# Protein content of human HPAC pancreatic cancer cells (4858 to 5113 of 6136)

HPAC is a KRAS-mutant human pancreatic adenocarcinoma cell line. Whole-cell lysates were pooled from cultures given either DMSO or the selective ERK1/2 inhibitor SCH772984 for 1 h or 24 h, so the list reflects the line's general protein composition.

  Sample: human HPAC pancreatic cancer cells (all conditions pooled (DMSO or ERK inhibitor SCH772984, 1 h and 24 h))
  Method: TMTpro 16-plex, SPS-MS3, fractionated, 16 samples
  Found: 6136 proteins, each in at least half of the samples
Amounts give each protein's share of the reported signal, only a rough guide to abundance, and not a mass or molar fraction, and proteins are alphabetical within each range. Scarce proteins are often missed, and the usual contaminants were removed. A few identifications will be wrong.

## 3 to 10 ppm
gene	accession	description
A2ML1	A8K2U0	Alpha-2-macroglobulin-like protein 1
ABCB10	Q9NRK6	ATP-binding cassette sub-family B member 10, mitochondrial
ABHD4	Q8TB40	(Lyso)-N-acylphosphatidylethanolamine lipase
ABI2	Q9NYB9	Abl interactor 2
AFG1L	Q8WV93	AFG1-like ATPase
AFG2B	Q9BVQ7	ATPase family gene 2 protein homolog B
AGAP2	Q99490	Arf-GAP with GTPase, ANK repeat and PH domain-containing protein 2
AGPAT2	O15120	1-acyl-sn-glycerol-3-phosphate acyltransferase beta
AHDC1	Q5TGY3	Transcription factor Gibbin
AIG1	Q9NVV5	Androgen-induced gene 1 protein
AKTIP	Q9H8T0	AKT-interacting protein
ALG9	Q9H6U8	Alpha-1,2-mannosyltransferase ALG9
AMIGO2	Q86SJ2	Amphoterin-induced protein 2
ANAPC10	Q9UM13	Anaphase-promoting complex subunit 10
ANKIB1	Q9P2G1	Ankyrin repeat and IBR domain-containing protein 1
ARHGAP10	A1A4S6	Rho GTPase-activating protein 10
ARL15	Q9NXU5	ADP-ribosylation factor-like protein 15
ATG9A	Q7Z3C6	Autophagy-related protein 9A
ATP11A	P98196	Phospholipid-transporting ATPase IH
ATP11C	Q8NB49	Phospholipid-transporting ATPase IG
BAZ2B	Q9UIF8	Bromodomain adjacent to zinc finger domain protein 2B
BLTP3A	Q6BDS2	Bridge-like lipid transfer protein family member 3A
BOLA3	Q53S33	BolA-like protein 3
BRCA1	P38398	Breast cancer type 1 susceptibility protein
BTBD1	Q9H0C5	BTB/POZ domain-containing protein 1
BUD13	Q9BRD0	BUD13 homolog
C2orf69	Q8N8R5	Mitochondrial protein C2orf69
CABIN1	Q9Y6J0	Calcineurin-binding protein cabin-1
CABYR	O75952	Calcium-binding tyrosine phosphorylation-regulated protein
CCDC137	Q6PK04	Coiled-coil domain-containing protein 137
CCDC174	Q6PII3	Coiled-coil domain-containing protein 174
CCDC43	Q96MW1	Coiled-coil domain-containing protein 43
CCDC59	Q9P031	Thyroid transcription factor 1-associated protein 26
CCM2	Q9BSQ5	Cerebral cavernous malformations 2 protein
CCNT2	O60583	Cyclin-T2
CDC42EP3	Q9UKI2	Cdc42 effector protein 3
CDCA8	Q53HL2	Borealin
CDKN1B	P46527	Cyclin-dependent kinase inhibitor 1B
CDKN2B/CDKN2A	P42772	Cyclin-dependent kinase 4 inhibitor B
CENPM	Q9NSP4	Centromere protein M
CENPX	A8MT69	Centromere protein X
CERS2	Q96G23	Ceramide synthase 2
CFAP298	P57076	Cilia- and flagella-associated protein 298
CHKB	Q9Y259	Choline/ethanolamine kinase
CHMP4C	Q96CF2	Charged multivesicular body protein 4c
CIZ1	Q9ULV3	Cip1-interacting zinc finger protein
CLASRP	Q8N2M8	CLK4-associating serine/arginine rich protein
CLCN7	P51798	H(+)/Cl(-) exchange transporter 7
CLK2	P49760	Dual specificity protein kinase CLK2
CLN3	Q13286	Battenin
CLN6	Q9NWW5	Ceroid-lipofuscinosis neuronal protein 6
CNTNAP3/CNTNAP3B	Q9BZ76	Contactin-associated protein-like 3
COL12A1	Q99715	Collagen alpha-1(XII) chain
COMMD2	Q86X83	COMM domain-containing protein 2
COMMD8	Q9NX08	COMM domain-containing protein 8
COPRS	Q9NQ92	Coordinator of PRMT5 and differentiation stimulator
COQ3	Q9NZJ6	Ubiquinone biosynthesis O-methyltransferase, mitochondrial
CREBBP	Q92793	CREB-binding protein
CRLF3	Q8IUI8	Cytokine receptor-like factor 3
CRYBG3	Q68DQ2	Very large A-kinase anchor protein
CTBS	Q01459	Di-N-acetylchitobiase
CTNNBIP1	Q9NSA3	Beta-catenin-interacting protein 1
CUSTOS	Q96C57	Protein CUSTOS
CXXC1	Q9P0U4	CXXC-type zinc finger protein 1
DAZAP2	Q15038	DAZ-associated protein 2
DDX11	Q96FC9	ATP-dependent DNA helicase DDX11
DIPK2A	Q8NDZ4	Divergent protein kinase domain 2A
DMXL1	Q9Y485	DmX-like protein 1
DNAJA4	Q8WW22	DnaJ homolog subfamily A member 4
DOLPP1	Q86YN1	Dolichyldiphosphatase 1
DPAGT1	Q9H3H5	UDP-N-acetylglucosamine--dolichyl-phosphate N-acetylglucosaminephosphotransferase
DPM3	Q9P2X0	Dolichol-phosphate mannosyltransferase subunit 3
DPP8	Q6V1X1	Dipeptidyl peptidase 8
DVL3	Q92997	Segment polarity protein dishevelled homolog DVL-3
EDRF1	Q3B7T1	Erythroid differentiation-related factor 1
ELF1	P32519	ETS-related transcription factor Elf-1
ELOVL1	Q9BW60	Very long chain fatty acid elongase 1
EMSY	Q7Z589	BRCA2-interacting transcriptional repressor EMSY
ERCC4	Q92889	DNA repair endonuclease XPF
ESRP2	Q9H6T0	Epithelial splicing regulatory protein 2
ESS2	Q96DF8	Splicing factor ESS-2 homolog
ETNK1	Q9HBU6	Ethanolamine kinase 1
FAIM	Q9NVQ4	Fas apoptotic inhibitory molecule 1
FAM118B	Q9BPY3	Protein FAM118B
FAM168B	A1KXE4	Myelin-associated neurite-outgrowth inhibitor
FAM32A	Q9Y421	Protein FAM32A
FAM83D	Q9H4H8	Protein FAM83D
FCF1	Q9Y324	rRNA-processing protein FCF1 homolog
FEZ2	Q9UHY8	Fasciculation and elongation protein zeta-2
FIGNL1	Q6PIW4	Fidgetin-like protein 1
FOSB	P53539	Protein FosB
FOXK2	Q01167	Forkhead box protein K2
FPGT	O14772	Fucose-1-phosphate guanylyltransferase
FRMD5	Q7Z6J6	FERM domain-containing protein 5
FRMD6	Q96NE9	FERM domain-containing protein 6
GATA6	Q92908	Transcription factor GATA-6
GBP4	Q96PP9	Guanylate-binding protein 4
GHDC	Q8N2G8	GH3 domain-containing protein
GLB1L2	Q8IW92	Beta-galactosidase-1-like protein 2
GNAI1	P63096	Guanine nucleotide-binding protein G(i) subunit alpha-1
GON4L	Q3T8J9	GON-4-like protein
GPATCH11	Q8N954	G patch domain-containing protein 11
GSDMC	Q9BYG8	Gasdermin-C
HAUS7	Q99871	HAUS augmin-like complex subunit 7
HINT3	Q9NQE9	Adenosine 5'-monophosphoramidase HINT3
HMGXB4	Q9UGU5	HMG domain-containing protein 4
ICE1	Q9Y2F5	Little elongation complex subunit 1
ICMT	O60725	Protein-S-isoprenylcysteine O-methyltransferase
IDO1	P14902	Indoleamine 2,3-dioxygenase 1
IGF2	P01344	Insulin-like growth factor 2
IMPACT	Q9P2X3	Protein IMPACT
INPP5F	Q9Y2H2	Phosphatidylinositide phosphatase SAC2
IP6K1	Q92551	Inositol hexakisphosphate kinase 1
IRAK1	P51617	Interleukin-1 receptor-associated kinase 1
IRAK2	O43187	Interleukin-1 receptor-associated kinase-like 2
ISG20L2	Q9H9L3	Interferon-stimulated 20 kDa exonuclease-like 2
ITGA10	O75578	Integrin alpha-10
JADE2	Q9NQC1	E3 ubiquitin-protein ligase Jade-2
KANSL3	Q9P2N6	KAT8 regulatory NSL complex subunit 3
KCTD14	Q9BQ13	BTB/POZ domain-containing protein KCTD14
KIF2B	Q8N4N8	Kinesin-like protein KIF2B
LIPH	Q8WWY8	Lipase member H
LRRC8C	Q8TDW0	Volume-regulated anion channel subunit LRRC8C
LRRC8E	Q6NSJ5	Volume-regulated anion channel subunit LRRC8E
LYRM2	Q9NU23	LYR motif-containing protein 2
LYRM4	Q9HD34	LYR motif-containing protein 4
LYSMD2	Q8IV50	LysM and putative peptidoglycan-binding domain-containing protein 2
MAP2K6	P52564	Dual specificity mitogen-activated protein kinase kinase 6
MAP3K4	Q9Y6R4	Mitogen-activated protein kinase kinase kinase 4
MCUR1	Q96AQ8	Mitochondrial calcium uniporter regulator 1
MDP1	Q86V88	Magnesium-dependent phosphatase 1
MED20	Q9H944	Mediator of RNA polymerase II transcription subunit 20
MED21	Q13503	Mediator of RNA polymerase II transcription subunit 21
MED27	Q6P2C8	Mediator of RNA polymerase II transcription subunit 27
MED9	Q9NWA0	Mediator of RNA polymerase II transcription subunit 9
METTL15	A6NJ78	12S rRNA N(4)-cytidine methyltransferase METTL15
METTL8	Q9H825	tRNA N(3)-cytidine methyltransferase METTL8, mitochondrial
Mgu	P10746	Uroporphyrinogen-III synthase
MIEN1	Q9BRT3	Migration and invasion enhancer 1
MIS12	Q9H081	Protein MIS12 homolog
MKNK1	Q9BUB5	MAP kinase-interacting serine/threonine-protein kinase 1
MLKL	Q8NB16	Mixed lineage kinase domain-like protein
MMGT1	Q8N4V1	ER membrane protein complex subunit 5
MPV17L	Q2QL34	Mpv17-like protein
MRPL2	Q5T653	Large ribosomal subunit protein uL2m
MRPL23	Q16540	Large ribosomal subunit protein uL23m
MYL1/MYL3	P05976	Myosin light chain 1/3, skeletal muscle isoform
NAA16	Q6N069	N-alpha-acetyltransferase 16, NatA auxiliary subunit
NAB2	Q15742	NGFI-A-binding protein 2
NDFIP1	Q9BT67	NEDD4 family-interacting protein 1
NDFIP2	Q9NV92	NEDD4 family-interacting protein 2
NKTR	P30414	NK-tumor recognition protein
NR2C2	P49116	Nuclear receptor subfamily 2 group C member 2
NSL1	Q96IY1	Kinetochore-associated protein NSL1 homolog
NSUN4	Q96CB9	5-cytosine rRNA methyltransferase NSUN4
ORMDL1	Q9P0S3	ORM1-like protein 1
OSBPL2	Q9H1P3	Oxysterol-binding protein-related protein 2
PARL	Q9H300	Presenilin-associated rhomboid-like protein, mitochondrial
PARVB	Q9HBI1	Beta-parvin
PCIF1	Q9H4Z3	mRNA (2'-O-methyladenosine-N(6)-)-methyltransferase
PDZD8	Q8NEN9	PDZ domain-containing protein 8
PEF1	Q9UBV8	Peflin
PHF23	Q9BUL5	PHD finger protein 23
PHKA2	P46019	Phosphorylase b kinase regulatory subunit alpha, liver isoform
PICK1	Q9NRD5	PRKCA-binding protein
PIEZO1	Q92508	Piezo-type mechanosensitive ion channel component 1
PIK3R2	O00459	Phosphatidylinositol 3-kinase regulatory subunit beta
PITPNM1	O00562	Membrane-associated phosphatidylinositol transfer protein 1
PJA2	O43164	E3 ubiquitin-protein ligase Praja-2
PLCD3	Q8N3E9	1-phosphatidylinositol 4,5-bisphosphate phosphodiesterase delta-3
PLPP3	O14495	Phospholipid phosphatase 3
PMM1	Q92871	Phosphomannomutase 1
POLE2	P56282	DNA polymerase epsilon subunit 2
POLR3F	Q9H1D9	DNA-directed RNA polymerase III subunit RPC6
POU2F1	P14859	POU domain, class 2, transcription factor 1
PPOX	P50336	Protoporphyrinogen oxidase
PRKCE/PRKCH	Q02156	Protein kinase C epsilon type
PRR11	Q96HE9	Proline-rich protein 11
PRR14L	Q5THK1	Protein PRR14L
PTPN9	P43378	Tyrosine-protein phosphatase non-receptor type 9
PWWP2A	Q96N64	PWWP domain-containing protein 2A
PYROXD1	Q8WU10	Pyridine nucleotide-disulfide oxidoreductase domain-containing protein 1
QSER1	Q2KHR3	Glutamine and serine-rich protein 1
RAD51	Q06609	DNA repair protein RAD51 homolog 1
RAPGEF1	Q13905	Rap guanine nucleotide exchange factor 1
RFK	Q969G6	Riboflavin kinase
RND3	P61587	Rho-related GTP-binding protein RhoE
RNPC3	Q96LT9	RNA-binding region-containing protein 3
RPF1	Q9H9Y2	Ribosome production factor 1
RPUSD2	Q8IZ73	Pseudouridylate synthase RPUSD2
RRP36	Q96EU6	Ribosomal RNA processing protein 36 homolog
SELENOS	Q9BQE4	Selenoprotein S
SETDB1	Q15047	Histone-lysine N-methyltransferase SETDB1
SHKBP1	Q8TBC3	SH3KBP1-binding protein 1
SIGMAR1	Q99720	Sigma non-opioid intracellular receptor 1
SLC16A7	O60669	Monocarboxylate transporter 2
SLC20A2	Q08357	Sodium-dependent phosphate transporter 2
SLC39A8	Q9C0K1	Metal cation symporter ZIP8
SLC44A2	Q8IWA5	Choline transporter-like protein 2
SLC5A6	Q9Y289	Sodium-dependent multivitamin transporter
SLC9A1	P19634	Sodium/hydrogen exchanger 1
SMAD2	Q15796	Mothers against decapentaplegic homolog 2
SMAP2	Q8WU79	Stromal membrane-associated protein 2
SMARCAL1	Q9NZC9	SWI/SNF-related matrix-associated actin-dependent regulator of chromatin subfamily A-like protein 1
SNRNP27	Q8WVK2	U4/U6.U5 small nuclear ribonucleoprotein 27 kDa protein
SPAST	Q9UBP0	Spastin
SPG11	Q96JI7	Spatacsin
SPRYD7	Q5W111	SPRY domain-containing protein 7
ST7	Q9NRC1	Suppressor of tumorigenicity 7 protein
STK25	O00506	Serine/threonine-protein kinase 25
SYNE1	Q8NF91	Nesprin-1
SYTL4	Q96C24	Synaptotagmin-like protein 4
TACO1	Q9BSH4	Translational activator of cytochrome c oxidase 1
TASOR2	Q5VWN6	Protein TASOR 2
TBC1D8B	Q0IIM8	TBC1 domain family member 8B
TCF12	Q99081	Transcription factor 12
TFPI	P10646	Tissue factor pathway inhibitor
TGFBRAP1	Q8WUH2	Transforming growth factor-beta receptor-associated protein 1
TJAP1	Q5JTD0	Tight junction-associated protein 1
TMA16	Q96EY4	Translation machinery-associated protein 16
TMEM115	Q12893	Transmembrane protein 115
TMEM184B	Q9Y519	Transmembrane protein 184B
TMEM238	C9JI98	Transmembrane protein 238
TMEM65	Q6PI78	Transmembrane protein 65
TNFRSF1A	P19438	Tumor necrosis factor receptor superfamily member 1A
TOMM40L	Q969M1	Mitochondrial import receptor subunit TOM40B
TPRN	Q4KMQ1	Taperin
TRAFD1	O14545	TRAF-type zinc finger domain-containing protein 1
TRAPPC10	P48553	Trafficking protein particle complex subunit 10
TRIM27	P14373	Zinc finger protein RFP
TRIM4	Q9C037	E3 ubiquitin-protein ligase TRIM4
TRIM65	Q6PJ69	E3 ubiquitin-protein ligase TRIM65
TRMU	O75648	Mitochondrial tRNA-specific 2-thiouridylase 1
TSEN15	Q8WW01	tRNA-splicing endonuclease subunit Sen15
UBE2G2	P60604	Ubiquitin-conjugating enzyme E2 G2
UBR3	Q6ZT12	E3 ubiquitin-protein ligase UBR3
UGT8	Q16880	2-hydroxyacylsphingosine 1-beta-galactosyltransferase
UNC119B	A6NIH7	Protein unc-119 homolog B
UNC5B	Q8IZJ1	Netrin receptor UNC5B
UQCC3	Q6UW78	Ubiquinol-cytochrome-c reductase complex assembly factor 3
UTP23	Q9BRU9	rRNA-processing protein UTP23 homolog
VPS41	P49754	Vacuolar protein sorting-associated protein 41 homolog
VSIR	Q9H7M9	V-type immunoglobulin domain-containing suppressor of T-cell activation
WDR83	Q9BRX9	WD repeat domain-containing protein 83
WDR87	Q6ZQQ6	WD repeat-containing protein 87
WRAP73	Q9P2S5	WD repeat-containing protein WRAP73
WWP1	Q9H0M0	NEDD4-like E3 ubiquitin-protein ligase WWP1
YIPF5	Q969M3	Protein YIPF5
YRDC	Q86U90	Threonylcarbamoyl-AMP synthase
ZBTB11	O95625	Zinc finger and BTB domain-containing protein 11
ZFAND6	Q6FIF0	AN1-type zinc finger protein 6
ZFP36L1	Q07352	mRNA decay activator protein ZFP36L1
ZFYVE1	Q9HBF4	Zinc finger FYVE domain-containing protein 1
ZMAT2	Q96NC0	Zinc finger matrin-type protein 2
ZNF827	Q17R98	Zinc finger protein 827
ZNHIT2	Q9UHR6	Zinc finger HIT domain-containing protein 2